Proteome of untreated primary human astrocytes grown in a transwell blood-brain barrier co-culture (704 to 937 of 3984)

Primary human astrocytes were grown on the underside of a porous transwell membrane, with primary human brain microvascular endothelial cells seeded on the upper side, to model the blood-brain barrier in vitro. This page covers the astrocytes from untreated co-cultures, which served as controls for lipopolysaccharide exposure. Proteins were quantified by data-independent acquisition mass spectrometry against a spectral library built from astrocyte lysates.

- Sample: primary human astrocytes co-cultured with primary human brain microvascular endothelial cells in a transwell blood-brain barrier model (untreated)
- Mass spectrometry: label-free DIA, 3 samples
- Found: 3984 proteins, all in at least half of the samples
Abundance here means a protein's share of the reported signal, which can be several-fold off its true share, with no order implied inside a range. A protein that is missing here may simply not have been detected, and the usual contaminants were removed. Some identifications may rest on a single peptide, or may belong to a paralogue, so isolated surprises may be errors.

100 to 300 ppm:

| Gene | Accession | Description |
| --- | --- | --- |
| AARS1 | P49588 | Alanine--tRNA ligase, cytoplasmic |
| ACOT7 | O00154 | Cytosolic acyl coenzyme A thioester hydrolase |
| ACP1 | P24666 | Low molecular weight phosphotyrosine protein phosphatase |
| ACTR2 | P61160 | Actin-related protein 2 |
| ADAM9 | Q13443 | Disintegrin and metalloproteinase domain-containing protein 9 |
| ADSS2 | P30520 | Adenylosuccinate synthetase isozyme 2 |
| AHCYL2 | Q96HN2 | Adenosylhomocysteinase 3 |
| AIFM1 | O95831 | Apoptosis-inducing factor 1, mitochondrial |
| AK1 | P00568 | Adenylate kinase isoenzyme 1 |
| AK2 | P54819 | Adenylate kinase 2, mitochondrial |
| AKR1A1 | P14550 | Aldo-keto reductase family 1 member A1 |
| ALDH18A1 | P54886 | Delta-1-pyrroline-5-carboxylate synthase |
| ALDH1A3 | P47895 | Retinaldehyde dehydrogenase 3 |
| ALDH2 | P05091 | Aldehyde dehydrogenase, mitochondrial |
| ALDH7A1 | P49419 | Alpha-aminoadipic semialdehyde dehydrogenase |
| AMPD2 | Q01433 | AMP deaminase 2 |
| ANXA3 | P12429 | Annexin A3 |
| ANXA7 | P20073 | Annexin A7 |
| AP1B1 | Q10567 | AP-1 complex subunit beta-1 |
| AP2A2 | O94973 | AP-2 complex subunit alpha-2 |
| AP2B1 | P63010 | AP-2 complex subunit beta |
| APEH | P13798 | Acylamino-acid-releasing enzyme |
| ARHGEF2 | Q92974 | Rho guanine nucleotide exchange factor 2 |
| ARPC1B | O15143 | Actin-related protein 2/3 complex subunit 1B |
| ARPC5L | Q9BPX5 | Actin-related protein 2/3 complex subunit 5-like protein |
| ATOX1 | O00244 | Copper transport protein ATOX1 |
| ATP5ME | P56385 | ATP synthase F(0) complex subunit e, mitochondrial |
| ATP6V0D1 | P61421 | V-type proton ATPase subunit d 1 |
| ATXN10 | Q9UBB4 | Ataxin-10 |
| BAG3 | O95817 | BAG family molecular chaperone regulator 3 |
| BAX | Q07812 | Apoptosis regulator BAX |
| BTF3L4 | Q96K17 | Transcription factor BTF3 homolog 4 |
| BUB3 | O43684 | Mitotic checkpoint protein BUB3 |
| BZW1 | Q7L1Q6 | eIF5-mimic protein 2 |
| BZW2 | Q9Y6E2 | eIF5-mimic protein 1 |
| CACYBP | Q9HB71 | Calcyclin-binding protein |
| CAD | P27708 | Multifunctional protein CAD |
| CAPRIN1 | Q14444 | Caprin-1 |
| CASP3 | P42574 | Caspase-3 |
| CAST | P20810 | Calpastatin |
| CD63 | P08962 | CD63 antigen |
| CDV3 | Q9UKY7 | Protein CDV3 homolog |
| CHCHD3 | Q9NX63 | MICOS complex subunit MIC19 |
| CHMP4B | Q9H444 | Charged multivesicular body protein 4b |
| CLTB | P09497 | Clathrin light chain B |
| CMBL | Q96DG6 | Carboxymethylenebutenolidase homolog |
| CNBP | P62633 | CCHC-type zinc finger nucleic acid binding protein |
| CNPY2 | Q9Y2B0 | Protein canopy homolog 2 |
| COLGALT1 | Q8NBJ5 | Procollagen galactosyltransferase 1 |
| COPB1 | P53618 | Coatomer subunit beta |
| COPZ1 | P61923 | Coatomer subunit zeta-1 |
| COX5A | P20674 | Cytochrome c oxidase subunit 5A, mitochondrial |
| COX6C | P09669 | Cytochrome c oxidase subunit 6C |
| CRIP2 | P52943 | Cysteine-rich protein 2 |
| CUL4B | Q13620 | Cullin-4B |
| CYB5R3 | P00387 | NADH-cytochrome b5 reductase 3 |
| CYC1 | P08574 | Cytochrome c1, heme protein, mitochondrial |
| CYCS | P99999 | Cytochrome c |
| CYFIP1 | Q7L576 | Cytoplasmic FMR1-interacting protein 1 |
| DAZAP1 | Q96EP5 | DAZ-associated protein 1 |
| DDX17 | Q92841 | Probable ATP-dependent RNA helicase DDX17 |
| DDX19A | Q9NUU7 | ATP-dependent RNA helicase DDX19A |
| DDX39B | Q13838 | Spliceosome RNA helicase DDX39B |
| DENR | O43583 | Density-regulated protein |
| DHCR7 | Q9UBM7 | 7-dehydrocholesterol reductase |
| DHX15 | O43143 | ATP-dependent RNA helicase DHX15 |
| DLD | P09622 | Dihydrolipoyl dehydrogenase, mitochondrial |
| DNAJA2 | O60884 | DnaJ homolog subfamily A member 2 |
| DNAJB1 | P25685 | DnaJ homolog subfamily B member 1 |
| DNAJB11 | Q9UBS4 | DnaJ homolog subfamily B member 11 |
| DNM1L | O00429 | Dynamin-1-like protein |
| DTD1 | Q8TEA8 | D-aminoacyl-tRNA deacylase 1 |
| EIF2S2 | P20042 | Eukaryotic translation initiation factor 2 subunit 2 |
| EIF2S3 | P41091 | Eukaryotic translation initiation factor 2 subunit 3 |
| EIF3F | O00303 | Eukaryotic translation initiation factor 3 subunit F |
| EIF3G | O75821 | Eukaryotic translation initiation factor 3 subunit G |
| EIF3I | Q13347 | Eukaryotic translation initiation factor 3 subunit I |
| EIF3L | Q9Y262 | Eukaryotic translation initiation factor 3 subunit L |
| EIF4A3 | P38919 | Eukaryotic initiation factor 4A-III |
| EIF4G2 | P78344 | Eukaryotic translation initiation factor 4 gamma 2 |
| EIF4H | Q15056 | Eukaryotic translation initiation factor 4H |
| EPHB2 | P29323 | Ephrin type-B receptor 2 |
| ERLIN2 | O94905 | Erlin-2 |
| ETFA | P13804 | Electron transfer flavoprotein subunit alpha, mitochondrial |
| ETHE1 | O95571 | Persulfide dioxygenase ETHE1, mitochondrial |
| GCN1 | Q92616 | Stalled ribosome sensor GCN1 |
| GLIPR2 | Q9H4G4 | Golgi-associated plant pathogenesis-related protein 1 |
| GLOD4 | Q9HC38 | Glyoxalase domain-containing protein 4 |
| GMFB | P60983 | Glia maturation factor beta |
| GNAI3 | P08754 | Guanine nucleotide-binding protein G(i) subunit alpha-3 |
| GNAS | P63092 | Guanine nucleotide-binding protein G(s) subunit alpha isoforms short |
| GNPDA1 | P46926 | Glucosamine-6-phosphate deaminase 1 |
| GPI | P06744 | Glucose-6-phosphate isomerase |
| GRB2 | P62993 | Growth factor receptor-bound protein 2 |
| GSPT1 | P15170 | Eukaryotic peptide chain release factor GTP-binding subunit ERF3A |
| GSR | P00390 | Glutathione reductase, mitochondrial |
| HLA-DRB1 | P01911 | HLA class II histocompatibility antigen, DRB1 beta chain |
| HMGA1 | P17096 | High mobility group protein HMG-I/HMG-Y |
| HMGB3 | O15347 | High mobility group protein B3 |
| HNRNPA0 | Q13151 | Heterogeneous nuclear ribonucleoprotein A0 |
| HNRNPAB | Q99729 | Heterogeneous nuclear ribonucleoprotein A/B |
| HSPA4L | O95757 | Heat shock 70 kDa protein 4L |
| IDH1 | O75874 | Isocitrate dehydrogenase [NADP] cytoplasmic |
| IGF2BP2 | Q9Y6M1 | Insulin-like growth factor 2 mRNA-binding protein 2 |
| IGF2BP3 | O00425 | Insulin-like growth factor 2 mRNA-binding protein 3 |
| IKBIP | Q70UQ0 | Inhibitor of nuclear factor kappa-B kinase-interacting protein |
| ITGAV | P06756 | Integrin alpha-V |
| JPT1 | Q9UK76 | Jupiter microtubule associated homolog 1 |
| KARS1 | Q15046 | Lysine--tRNA ligase |
| KIF5B | P33176 | Kinesin-1 heavy chain |
| KPNA2 | P52292 | Importin subunit alpha-1 |
| KPNA6 | O60684 | Importin subunit alpha-7 |
| LAMB1 | P07942 | Laminin subunit beta-1 |
| LARS1 | Q9P2J5 | Leucine--tRNA ligase, cytoplasmic |
| MACF1 | Q9UPN3 | Microtubule-actin cross-linking factor 1, isoforms 1/2/3/4/5 |
| MACROH2A1 | O75367 | Core histone macro-H2A.1 |
| MANF | P55145 | Mesencephalic astrocyte-derived neurotrophic factor |
| MAPRE1 | Q15691 | Microtubule-associated protein RP/EB family member 1 |
| MARS1 | P56192 | Methionine--tRNA ligase, cytoplasmic |
| MATR3 | P43243 | Matrin-3 |
| MCTS1 | Q9ULC4 | Malignant T-cell-amplified sequence 1 |
| ME2 | P23368 | NAD-dependent malic enzyme, mitochondrial |
| MFSD10 | Q14728 | Major facilitator superfamily domain-containing protein 10 |
| MLEC | Q14165 | Malectin |
| MTAP | Q13126 | S-methyl-5'-thioadenosine phosphorylase |
| MYADM | Q96S97 | Myeloid-associated differentiation marker |
| MYLK | Q15746 | Myosin light chain kinase, smooth muscle |
| MYLK3/MYLK4/MYLK2 | Q32MK0 | Myosin light chain kinase 3 |
| MYO1C | O00159 | Unconventional myosin-Ic |
| NAMPT | P43490 | Nicotinamide phosphoribosyltransferase |
| NCKAP1 | Q9Y2A7 | Nck-associated protein 1 |
| NDUFA13 | Q9P0J0 | NADH dehydrogenase [ubiquinone] 1 alpha subcomplex subunit 13 |
| NDUFS1 | P28331 | NADH-ubiquinone oxidoreductase 75 kDa subunit, mitochondrial |
| NDUFS3 | O75489 | NADH dehydrogenase [ubiquinone] iron-sulfur protein 3, mitochondrial |
| NIBAN1 | Q9BZQ8 | Protein Niban 1 |
| NME1 | P15531 | Nucleoside diphosphate kinase A |
| NOMO3/NOMO1/NOMO2 | P69849 | BOS complex subunit NOMO3 |
| NSDHL | Q15738 | Sterol-4-alpha-carboxylate 3-dehydrogenase, decarboxylating |
| NSF | P46459 | Vesicle-fusing ATPase |
| NSFL1C | Q9UNZ2 | NSFL1 cofactor p47 |
| NUDC | Q9Y266 | Nuclear migration protein nudC |
| OAT | P04181 | Ornithine aminotransferase, mitochondrial |
| OGDH | Q02218 | 2-oxoglutarate dehydrogenase complex component E1 |
| OLA1 | Q9NTK5 | Obg-like ATPase 1 |
| OXSR1 | O95747 | Serine/threonine-protein kinase OSR1 |
| P4HA1 | P13674 | Prolyl 4-hydroxylase subunit alpha-1 |
| PARP1 | P09874 | Poly [ADP-ribose] polymerase 1 |
| PCNA | P12004 | Proliferating cell nuclear antigen |
| PDHB | P11177 | Pyruvate dehydrogenase E1 component subunit beta, mitochondrial |
| PDLIM1 | O00151 | PDZ and LIM domain protein 1 |
| PGRMC2 | O15173 | Membrane-associated progesterone receptor component 2 |
| PLP2 | Q04941 | Proteolipid protein 2 |
| PON2 | Q15165 | Serum paraoxonase/arylesterase 2 |
| PPA2 | Q9H2U2 | Inorganic pyrophosphatase 2, mitochondrial |
| PPP2R1B | P30154 | Serine/threonine-protein phosphatase 2A 65 kDa regulatory subunit A beta isoform |
| PRPF19 | Q9UMS4 | Pre-mRNA-processing factor 19 |
| PSMA2 | P25787 | Proteasome subunit alpha type-2 |
| PSMB2 | P49721 | Proteasome subunit beta type-2 |
| PSMB5 | P28074 | Proteasome subunit beta type-5 |
| PSMC6 | P62333 | 26S proteasome regulatory subunit 10B |
| PSMD1 | Q99460 | 26S proteasome non-ATPase regulatory subunit 1 |
| PSMD12 | O00232 | 26S proteasome non-ATPase regulatory subunit 12 |
| PSMD14 | O00487 | 26S proteasome non-ATPase regulatory subunit 14 |
| PSMD5 | Q16401 | 26S proteasome non-ATPase regulatory subunit 5 |
| PSME1 | Q06323 | Proteasome activator complex subunit 1 |
| PTBP1 | P26599 | Polypyrimidine tract-binding protein 1 |
| PTPN1 | P18031 | Tyrosine-protein phosphatase non-receptor type 1 |
| PTTG1IP | P53801 | Pituitary tumor-transforming gene 1 protein-interacting protein |
| PXN | P49023 | Paxillin |
| PYCR1 | P32322 | Pyrroline-5-carboxylate reductase 1, mitochondrial |
| QARS1 | P47897 | Glutamine--tRNA ligase |
| RAB18 | Q9NP72 | Ras-related protein Rab-18 |
| RAB19 | A4D1S5 | Ras-related protein Rab-19 |
| RAB32 | Q13637 | Ras-related protein Rab-32 |
| RDH11 | Q8TC12 | Retinol dehydrogenase 11 |
| RNPEP | Q9H4A4 | Aminopeptidase B |
| RPS17 | P08708 | Small ribosomal subunit protein eS17 |
| RSU1 | Q15404 | Ras suppressor protein 1 |
| RTCB | Q9Y3I0 | RNA-splicing ligase RtcB homolog |
| S100A13 | Q99584 | Protein S100-A13 |
| SCRN1 | Q12765 | Secernin-1 |
| SEC11A | P67812 | Signal peptidase complex catalytic subunit SEC11A |
| SEC24C | P53992 | Protein transport protein Sec24C |
| SEC61A1 | P61619 | Protein transport protein Sec61 subunit alpha isoform 1 |
| SF3B1 | O75533 | Splicing factor 3B subunit 1 |
| SF3B3 | Q15393 | Splicing factor 3B subunit 3 |
| SFXN3 | Q9BWM7 | Sideroflexin-3 |
| SGTA | O43765 | Small glutamine-rich tetratricopeptide repeat-containing protein alpha |
| SH3BGRL | O75368 | Adapter SH3BGRL |
| SH3GL1 | Q99961 | Endophilin-A2 |
| SH3PXD2B | A1X283 | SH3 and PX domain-containing protein 2B |
| SIPA1 | Q96FS4 | Signal-induced proliferation-associated protein 1 |
| SLC3A2 | P08195 | Amino acid transporter heavy chain SLC3A2 |
| SMS | P52788 | Spermine synthase |
| SNRPC | P09234 | U1 small nuclear ribonucleoprotein C |
| SNRPF | P62306 | Small nuclear ribonucleoprotein F |
| SNU13 | P55769 | NHP2-like protein 1 |
| SPARC | P09486 | SPARC |
| SPCS2 | Q15005 | Signal peptidase complex subunit 2 |
| SPCS3 | P61009 | Signal peptidase complex subunit 3 |
| SPNS1 | Q9H2V7 | Protein spinster homolog 1 |
| SRP9 | P49458 | Signal recognition particle 9 kDa protein |
| SRPRB | Q9Y5M8 | Signal recognition particle receptor subunit beta |
| SRRM2 | Q9UQ35 | Serine/arginine repetitive matrix protein 2 |
| SRRT | Q9BXP5 | Serrate RNA effector molecule homolog |
| SRSF9 | Q13242 | Serine/arginine-rich splicing factor 9 |
| SSB | P05455 | Lupus La protein |
| STRAP | Q9Y3F4 | Serine-threonine kinase receptor-associated protein |
| STX7 | O15400 | Syntaxin-7 |
| SUB1 | P53999 | Activated RNA polymerase II transcriptional coactivator p15 |
| TARDBP | Q13148 | TAR DNA-binding protein 43 |
| TBR1 | Q16650 | T-box brain protein 1 |
| THY1 | P04216 | Thy-1 membrane glycoprotein |
| TIMM13 | Q9Y5L4 | Mitochondrial import inner membrane translocase subunit Tim13 |
| TMEM33 | P57088 | Transmembrane protein 33 |
| TMOD3 | Q9NYL9 | Tropomodulin-3 |
| TMPO | P42167 | Lamina-associated polypeptide 2, isoforms beta/gamma |
| TMX3 | Q96JJ7 | Protein disulfide-isomerase TMX3 |
| TNFRSF10D | Q9UBN6 | Tumor necrosis factor receptor superfamily member 10D |
| TNKS1BP1 | Q9C0C2 | 182 kDa tankyrase-1-binding protein |
| TPT1 | P13693 | Translationally-controlled tumor protein |
| TRMT112 | Q9UI30 | Multifunctional methyltransferase subunit TRM112-like protein |
| TSPAN13 | O95857 | Tetraspanin-13 |
| UBE2M | P61081 | NEDD8-conjugating enzyme Ubc12 |
| UGGT1 | Q9NYU2 | UDP-glucose:glycoprotein glucosyltransferase 1 |
| UQCRC2 | P22695 | Cytochrome b-c1 complex subunit 2, mitochondrial |
| USO1 | O60763 | General vesicular transport factor p115 |
| VAPA | Q9P0L0 | Vesicle-associated membrane protein-associated protein A |
| VPS26A | O75436 | Vacuolar protein sorting-associated protein 26A |
| VPS4A | Q9UN37 | Vacuolar protein sorting-associated protein 4A |
| VTA1 | Q9NP79 | Vacuolar protein sorting-associated protein VTA1 homolog |
| XPNPEP1 | Q9NQW7 | Xaa-Pro aminopeptidase 1 |
| YIPF5 | Q969M3 | Protein YIPF5 |
| ZNF428 | Q96B54 | Zinc finger protein 428 |